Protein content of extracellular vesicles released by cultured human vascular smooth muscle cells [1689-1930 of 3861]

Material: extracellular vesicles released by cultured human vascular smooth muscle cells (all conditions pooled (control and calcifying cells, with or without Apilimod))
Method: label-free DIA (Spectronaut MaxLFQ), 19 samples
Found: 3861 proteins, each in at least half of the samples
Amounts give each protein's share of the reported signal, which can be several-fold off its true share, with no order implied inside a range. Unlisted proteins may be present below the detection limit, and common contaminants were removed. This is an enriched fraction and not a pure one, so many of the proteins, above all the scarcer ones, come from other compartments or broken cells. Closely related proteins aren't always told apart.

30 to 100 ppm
ABI3BP Target of Nesh-SH3 [usual location: secreted]
ACAA2 3-ketoacyl-CoA thiolase, mitochondrial [usual location: mitochondrion]
ACACA Acetyl-CoA carboxylase 1 [usual location: cytoplasm and cytosol]
ACADM Medium-chain specific acyl-CoA dehydrogenase, mitochondrial [usual location: mitochondrion]
ACBD3 Golgi resident protein GCP60 [usual location: Golgi and mitochondrion]
ACOT13 Acyl-coenzyme A thioesterase 13 [usual location: cytoplasm and cytosol]
ADAM17 Disintegrin and metalloproteinase domain-containing protein 17 [usual location: cell membrane]
ADGRG1 Adhesion G-protein coupled receptor G1 [usual location: cell membrane and secreted]
AIFM2 Ferroptosis suppressor protein 1 [usual location: lipid droplet and cell membrane]
ALDH2 Aldehyde dehydrogenase, mitochondrial [usual location: mitochondrion]
ANKFY1 Rabankyrin-5 [usual location: cytoplasm and endosome membrane]
AP3M1 AP-3 complex subunit mu-1 [usual location: Golgi and cytoplasmic vesicle membrane]
API5 Apoptosis inhibitor 5 [usual location: nucleus and cytoplasm]
APPL1 DCC-interacting protein 13-alpha [usual location: early endosome membrane and nucleus]
ARHGEF2 Rho guanine nucleotide exchange factor 2 [usual location: cytoplasm and cytoskeleton]
ARL15 ADP-ribosylation factor-like protein 15
ARL6IP1 ADP-ribosylation factor-like protein 6-interacting protein 1 [usual location: endomembrane system and endoplasmic reticulum]
ARRDC1 Arrestin domain-containing protein 1 [usual location: cell membrane]
ASNS Asparagine synthetase [glutamine-hydrolyzing]
ATAD3A ATPase family AAA domain-containing protein 3A [usual location: mitochondrion]
ATP5ME ATP synthase F(0) complex subunit e, mitochondrial [usual location: mitochondrion]
ATRN Attractin [usual location: cell membrane and secreted]
BACE1 Beta-secretase 1 [usual location: cell membrane and Golgi]
BAG3 BAG family molecular chaperone regulator 3 [usual location: nucleus and cytoplasm]
BAG6 Large proline-rich protein BAG6 [usual location: cytoplasm and cytosol]
BTN2A1 Butyrophilin subfamily 2 member A1 [usual location: membrane]
CALHM5 Calcium homeostasis modulator protein 5 [usual location: membrane]
CAMK2G Calcium/calmodulin-dependent protein kinase type II subunit gamma [usual location: sarcoplasmic reticulum membrane]
CAP2 Adenylyl cyclase-associated protein 2 [usual location: cell membrane]
CAPRIN1 Caprin-1 [usual location: cytoplasm and cytoplasmic ribonucleoprotein granule]
CCDC22 Coiled-coil domain-containing protein 22 [usual location: endosome and cytoplasm]
CCDC6 Coiled-coil domain-containing protein 6 [usual location: cytoplasm and cytoskeleton]
CCN2 CCN family member 2 [usual location: secreted and extracellular space]
CCNY Cyclin-Y [usual location: cell membrane and nucleus]
CCPG1 Cell cycle progression protein 1 [usual location: cytoplasmic granule membrane]
CDH11 Cadherin-11 [usual location: cell membrane]
CFI Complement factor I [usual location: secreted and extracellular space]
CHMP5 Charged multivesicular body protein 5 [usual location: cytoplasm and cytosol]
CLPTM1 Putative lipid scramblase CLPTM1 [usual location: membrane]
COASY Bifunctional coenzyme A synthase [usual location: cytoplasm and mitochondrion]
COL12A1 Collagen alpha-1(XII) chain [usual location: secreted and extracellular space]
COL4A1 Collagen alpha-1(IV) chain [usual location: secreted and extracellular space]
COMMD7 COMM domain-containing protein 7 [usual location: cytoplasmic vesicle]
COPS6 COP9 signalosome complex subunit 6 [usual location: nucleus and cytoplasm]
CP Ceruloplasmin [usual location: secreted]
CRIM1 Cysteine-rich motor neuron 1 protein [usual location: secreted and cell membrane]
CRKL Crk-like protein
CSK Tyrosine-protein kinase CSK [usual location: cytoplasm and cell membrane]
CSNK2B Casein kinase II subunit beta [usual location: nucleus]
CTNND1 Catenin delta-1 [usual location: cell junction and adherens junction]
CTSL Procathepsin L [usual location: lysosome and apical cell membrane]
DAGLB Diacylglycerol lipase-beta [usual location: cell membrane]
DCBLD2 Discoidin, CUB and LCCL domain-containing protein 2 [usual location: membrane]
DDRGK1 DDRGK domain-containing protein 1 [usual location: endoplasmic reticulum]
DENR Density-regulated protein [usual location: cytoplasm]
DIP2A Disco-interacting protein 2 homolog A [usual location: cell membrane and mitochondrion]
DLD Dihydrolipoyl dehydrogenase, mitochondrial [usual location: mitochondrion and nucleus]
DNAJB4 DnaJ homolog subfamily B member 4 [usual location: cytoplasm and cell membrane]
DNAJC13 DnaJ homolog subfamily C member 13 [usual location: early endosome and early endosome membrane]
DNAJC7 DnaJ homolog subfamily C member 7 [usual location: cytoplasm and nucleus]
DNAJC9 DnaJ homolog subfamily C member 9 [usual location: nucleus and cytoplasm]
DPP3 Dipeptidyl peptidase 3 [usual location: cytoplasm and cytosol]
DPYSL3 Dihydropyrimidinase-related protein 3 [usual location: cytoplasm and cell projection]
DYNLL2 Dynein light chain 2, cytoplasmic [usual location: cytoplasm and cytoskeleton]
ECE1 Endothelin-converting enzyme 1 [usual location: cell membrane]
ECPAS Proteasome adapter and scaffold protein ECM29 [usual location: endoplasmic reticulum and endosome]
EDC4 Enhancer of mRNA-decapping protein 4 [usual location: cytoplasm and p-body]
EDF1 Endothelial differentiation-related factor 1 [usual location: cytoplasm and nucleus]
EEA1 Early endosome antigen 1 [usual location: cytoplasm and early endosome membrane]
EIF1 Eukaryotic translation initiation factor 1 [usual location: cytoplasm]
EIF2B3 Translation initiation factor eIF2B subunit gamma [usual location: cytoplasm and cytosol]
EIF2B5 Translation initiation factor eIF2B subunit epsilon [usual location: cytoplasm and cytosol]
EIF4E Eukaryotic translation initiation factor 4E [usual location: cytoplasm and p-body]
EIF4H Eukaryotic translation initiation factor 4H [usual location: cytoplasm and perinuclear region]
ELMO2 Engulfment and cell motility protein 2 [usual location: cytoplasm and cytosol]
EMC1 ER membrane protein complex subunit 1 [usual location: endoplasmic reticulum]
ERAP1 Endoplasmic reticulum aminopeptidase 1 [usual location: endoplasmic reticulum]
EREG Proepiregulin [usual location: secreted and extracellular space]
EXOC1 Exocyst complex component 1 [usual location: midbody and midbody ring]
EXOC3 Exocyst complex component 3 [usual location: cytoplasm and perinuclear region]
FAM114A1 Protein NOXP20 [usual location: cytoplasm]
FAM234A Protein FAM234A [usual location: membrane]
FGF2 Fibroblast growth factor 2 [usual location: secreted and nucleus]
FIS1 Mitochondrial fission 1 protein [usual location: mitochondrion and peroxisome]
FKBP3 Peptidyl-prolyl cis-trans isomerase FKBP3 [usual location: nucleus]
FLII Protein flightless-1 homolog [usual location: nucleus and cytoplasm]
FN3KRP Ketosamine-3-kinase
FZD2 Frizzled-2 [usual location: membrane and cell membrane]
G3BP1 Ras GTPase-activating protein-binding protein 1 [usual location: cytoplasm and cytosol]
GALNT1 Polypeptide N-acetylgalactosaminyltransferase 1 [usual location: Golgi and secreted]
GAPVD1 GTPase-activating protein and VPS9 domain-containing protein 1 [usual location: membrane and endosome]
GAR1 H/ACA ribonucleoprotein complex subunit 1 [usual location: nucleus and nucleolus]
GATD3 Glutamine amidotransferase-like class 1 domain-containing protein 3, mitochondrial [usual location: mitochondrion]
GBP1 Guanylate-binding protein 1 [usual location: cytoplasmic vesicle membrane and Golgi]
GBP2 Guanylate-binding protein 2 [usual location: cytoplasmic vesicle membrane and Golgi]
GIPC1 PDZ domain-containing protein GIPC1 [usual location: cytoplasm and membrane]
GLRX Glutaredoxin-1 [usual location: cytoplasm]
GMFB Glia maturation factor beta
GMPR2 GMP reductase 2
GNPNAT1 Glucosamine 6-phosphate N-acetyltransferase [usual location: Golgi and endosome membrane]
GOLIM4 Golgi integral membrane protein 4 [usual location: Golgi and endosome membrane]
GOLM2 Protein GOLM2 [usual location: membrane]
GPD2 Glycerol-3-phosphate dehydrogenase, mitochondrial [usual location: mitochondrion]
GPR107 Protein GPR107 [usual location: cell membrane and Golgi]
GSTK1 Glutathione S-transferase kappa 1 [usual location: peroxisome]
GTPBP1 GTP-binding protein 1 [usual location: cytoplasm]
HEG1 Protein HEG homolog 1 [usual location: cell membrane and cell junction]
HK2 Hexokinase-2 [usual location: mitochondrion and cytoplasm]
HLA-DRB1 HLA class II histocompatibility antigen, DRB1 beta chain [usual location: cell membrane and endoplasmic reticulum]
HMGCL Hydroxymethylglutaryl-CoA lyase, mitochondrial [usual location: mitochondrion and peroxisome]
HSPB6 Heat shock protein beta-6 [usual location: cytoplasm and nucleus]
IFI16 Gamma-interferon-inducible protein 16 [usual location: nucleus and cytoplasm]
IVD Isovaleryl-CoA dehydrogenase, mitochondrial [usual location: mitochondrion]
JAG1 Protein jagged-1 [usual location: membrane and cell membrane]
KARS1 Lysine--tRNA ligase [usual location: cytoplasm and cytosol]
KCT2 Keratinocyte-associated transmembrane protein 2 [usual location: membrane]
KDSR 3-ketodihydrosphingosine reductase [usual location: endoplasmic reticulum]
KIF2A Kinesin-like protein KIF2A [usual location: cytoplasm and cytoskeleton]
KPNA3 Importin subunit alpha-4 [usual location: cytoplasm and nucleus]
KPNA6 Importin subunit alpha-7
KRT18 Keratin, type I cytoskeletal 18 [usual location: nucleus and cytoplasm]
LAMB2 Laminin subunit beta-2 [usual location: secreted and extracellular space]
LLGL1 Lethal(2) giant larvae protein homolog 1 [usual location: early endosome membrane and Golgi]
LOX Protein-lysine 6-oxidase [usual location: secreted and extracellular space]
LPP Lipoma-preferred partner [usual location: nucleus and cytoplasm]
LSM3 U6 snRNA-associated Sm-like protein LSm3 [usual location: nucleus]
LUC7L3 Luc7-like protein 3 [usual location: nucleus]
MAGED2 Melanoma-associated antigen D2
MAGOHB Protein mago nashi homolog 2 [usual location: nucleus]
MAP2K3 Dual specificity mitogen-activated protein kinase kinase 3
MAP7D1 MAP7 domain-containing protein 1 [usual location: cytoplasm and cytoskeleton]
MAT2B Methionine adenosyltransferase 2 subunit beta
MEDAG Mesenteric estrogen-dependent adipogenesis protein [usual location: cytoplasm]
MGAT1 Alpha-1,3-mannosyl-glycoprotein 2-beta-N-acetylglucosaminyltransferase [usual location: Golgi and cytoplasm]
MGLL Monoglyceride lipase [usual location: cytoplasm and cytosol]
MICAL2 [F-actin]-monooxygenase MICAL2 [usual location: nucleus and cytoplasm]
MRC2 C-type mannose receptor 2 [usual location: membrane]
MTDH Protein LYRIC [usual location: endoplasmic reticulum and nucleus]
NCEH1 Neutral cholesterol ester hydrolase 1 [usual location: cell membrane and microsome]
NCLN BOS complex subunit NCLN [usual location: endoplasmic reticulum]
NCOA4 Nuclear receptor coactivator 4 [usual location: cytoplasmic vesicle and autophagosome]
NFKB2 Nuclear factor NF-kappa-B p100 subunit [usual location: nucleus and cytoplasm]
NIPSNAP2 Protein NipSnap homolog 2 [usual location: mitochondrion]
NOMO3/NOMO1/NOMO2 BOS complex subunit NOMO3 [usual location: endoplasmic reticulum]
NOP58 Nucleolar protein 58 [usual location: nucleus and nucleolus]
NOTCH3 Neurogenic locus notch homolog protein 3 [usual location: cell membrane and nucleus]
NUDCD1 NudC domain-containing protein 1 [usual location: cytoplasm and nucleus]
NUDCD2 NudC domain-containing protein 2 [usual location: chromosome and centromere]
NUMB Protein numb homolog [usual location: cell membrane and endosome membrane]
OPA1 Dynamin-like GTPase OPA1, mitochondrial [usual location: mitochondrion]
PAIP1 Polyadenylate-binding protein-interacting protein 1 [usual location: cytoplasm]
PAK2 Serine/threonine-protein kinase PAK 2 [usual location: cytoplasm and nucleus]
PBDC1 Protein PBDC1
PBXIP1 Pre-B-cell leukemia transcription factor-interacting protein 1 [usual location: cytoplasm and cytoskeleton]
PCOLCE Procollagen C-endopeptidase enhancer 1 [usual location: secreted]
PFDN1 Prefoldin subunit 1
PFDN4 Prefoldin subunit 4 [usual location: nucleus and cytoplasm]
PFDN6 Prefoldin subunit 6
PGAM5 Serine/threonine-protein phosphatase PGAM5, mitochondrial [usual location: mitochondrion]
PIGT GPI-anchor transamidase component PIGT [usual location: endoplasmic reticulum]
PIN1 Peptidyl-prolyl cis-trans isomerase NIMA-interacting 1 [usual location: nucleus and cytoplasm]
PLAUR Urokinase plasminogen activator surface receptor [usual location: cell membrane and cell projection]
PODXL Podocalyxin [usual location: apical cell membrane and cell projection]
POLR2H DNA-directed RNA polymerases I, II, and III subunit RPABC3 [usual location: nucleus and nucleolus]
PPCS Phosphopantothenate--cysteine ligase
PPM1F Protein phosphatase 1F
PPP1CC Serine/threonine-protein phosphatase PP1-gamma catalytic subunit [usual location: cytoplasm and nucleus]
PPP1R7 Protein phosphatase 1 regulatory subunit 7 [usual location: nucleus]
PPP2R5D Serine/threonine-protein phosphatase 2A 56 kDa regulatory subunit delta isoform [usual location: cytoplasm and nucleus]
PPP3R1 Calcineurin subunit B type 1 [usual location: cytoplasm and cytosol]
PPP5C Serine/threonine-protein phosphatase 5 [usual location: nucleus and cytoplasm]
PRNP Major prion protein [usual location: cell membrane and Golgi]
PRRC1 Protein PRRC1 [usual location: Golgi and cytoplasm]
PSEN1 Presenilin-1 [usual location: endoplasmic reticulum and Golgi]
PVR Poliovirus receptor [usual location: cell membrane and secreted]
PWP1 Periodic tryptophan protein 1 homolog [usual location: nucleus and nucleolus]
PYCR3 Pyrroline-5-carboxylate reductase 3 [usual location: cytoplasm]
RAB12 Ras-related protein Rab-12 [usual location: recycling endosome membrane and lysosome]
RAB22A Ras-related protein Rab-22A [usual location: endosome membrane and cell membrane]
RAB33B Ras-related protein Rab-33B [usual location: Golgi and preautophagosomal structure membrane]
RAB43 Ras-related protein Rab-43 [usual location: cytoplasmic vesicle and phagosome]
RABAC1 Prenylated Rab acceptor protein 1 [usual location: cell membrane and cytoplasm]
RAP1GDS1 Rap1 GTPase-GDP dissociation stimulator 1 [usual location: cytoplasm and cytosol]
RCC1 Regulator of chromosome condensation [usual location: nucleus and chromosome]
RFC4 Replication factor C subunit 4 [usual location: nucleus]
SCAMP2 Secretory carrier-associated membrane protein 2 [usual location: Golgi and recycling endosome membrane]
SCAMP3 Secretory carrier-associated membrane protein 3 [usual location: membrane]
SCAMP4 Secretory carrier-associated membrane protein 4 [usual location: membrane]
SDHB Succinate dehydrogenase [ubiquinone] iron-sulfur subunit, mitochondrial [usual location: mitochondrion]
SEC63 Translocation protein SEC63 homolog [usual location: endoplasmic reticulum]
SEMA3C Semaphorin-3C [usual location: secreted]
SEPTIN10 Septin-10 [usual location: cytoplasm and cytoskeleton]
SERBP1 SERPINE1 mRNA-binding protein 1 [usual location: cytoplasm and nucleus]
SH3GLB2 Endophilin-B2 [usual location: cytoplasm]
SKIC8 Superkiller complex protein 8 [usual location: nucleus and cytoplasm]
SLC43A3 Equilibrative nucleobase transporter 1 [usual location: basolateral cell membrane]
SLC6A6 Sodium- and chloride-dependent taurine transporter [usual location: cell membrane]
SMAD2 Mothers against decapentaplegic homolog 2 [usual location: cytoplasm and nucleus]
SMC1A Structural maintenance of chromosomes protein 1A [usual location: nucleus and chromosome]
SMC4 Structural maintenance of chromosomes protein 4 [usual location: nucleus and cytoplasm]
SNRPD1 Small nuclear ribonucleoprotein Sm D1 [usual location: cytoplasm and cytosol]
SNU13 NHP2-like protein 1 [usual location: nucleus and nucleolus]
SPPL2A Signal peptide peptidase-like 2A [usual location: late endosome membrane and lysosome]
SRPX Sushi repeat-containing protein SRPX [usual location: cell surface]
SRR Serine racemase
SRSF11 Serine/arginine-rich splicing factor 11 [usual location: nucleus]
SRSF6 Serine/arginine-rich splicing factor 6 [usual location: nucleus]
STAM Signal transducing adapter molecule 1 [usual location: cytoplasm and early endosome membrane]
STIM1 Stromal interaction molecule 1 [usual location: cell membrane and endoplasmic reticulum]
STT3B Dolichyl-diphosphooligosaccharide--protein glycosyltransferase subunit STT3B [usual location: endoplasmic reticulum]
STX2 Syntaxin-2 [usual location: membrane]
SUCLA2 Succinate--CoA ligase [ADP-forming] subunit beta, mitochondrial [usual location: mitochondrion]
SUSD5 Sushi domain-containing protein 5 [usual location: membrane]
SV2A Synaptic vesicle glycoprotein 2A [usual location: presynapse and cytoplasmic vesicle]
TAX1BP1 Tax1-binding protein 1 [usual location: cytoplasm and mitochondrion]
TBC1D10A TBC1 domain family member 10A [usual location: cell projection and microvillus]
TCOF1 Treacle protein [usual location: nucleus and nucleolus]
TFPI Tissue factor pathway inhibitor [usual location: secreted and microsome membrane]
TIAL1 Nucleolysin TIAR [usual location: nucleus and cytoplasm]
TIGAR Fructose-2,6-bisphosphatase TIGAR [usual location: cytoplasm and nucleus]
TMEM192 Transmembrane protein 192 [usual location: lysosome and late endosome]
TMEM263 Transmembrane protein 263 [usual location: membrane]
TNS1 Tensin-1 [usual location: cell surface and cell junction]
TOLLIP Toll-interacting protein [usual location: cytoplasm and endosome]
TOM1 Target of Myb1 membrane trafficking protein [usual location: cytoplasm and endosome membrane]
TPRG1L Tumor protein p63-regulated gene 1-like protein [usual location: cytoplasmic vesicle and secretory vesicle]
TRA2A Transformer-2 protein homolog alpha [usual location: nucleus]
TRA2B Transformer-2 protein homolog beta [usual location: nucleus]
TRIM21 E3 ubiquitin-protein ligase TRIM21 [usual location: cytoplasm and cytoplasmic vesicle]
TSFM Elongation factor Ts, mitochondrial [usual location: mitochondrion]
TST Thiosulfate sulfurtransferase [usual location: mitochondrion]
TWF1 Twinfilin-1 [usual location: cytoplasm and cytoskeleton]
TXLNA Alpha-taxilin
UBA3 NEDD8-activating enzyme E1 catalytic subunit
UBE2I SUMO-conjugating enzyme UBC9 [usual location: nucleus and cytoplasm]
UBE2Z Ubiquitin-conjugating enzyme E2 Z [usual location: cytoplasm and nucleus]
UFL1 E3 UFM1-protein ligase 1 [usual location: endoplasmic reticulum and cytoplasm]
UMPS Uridine 5'-monophosphate synthase
VTI1B Vesicle transport through interaction with t-SNAREs homolog 1B [usual location: early endosome membrane and late endosome membrane]
XPOT Exportin-T [usual location: nucleus and cytoplasm]
YIF1A Protein YIF1A [usual location: endoplasmic reticulum and Golgi]
ZDHHC14 Palmitoyltransferase ZDHHC14 [usual location: endoplasmic reticulum and Golgi]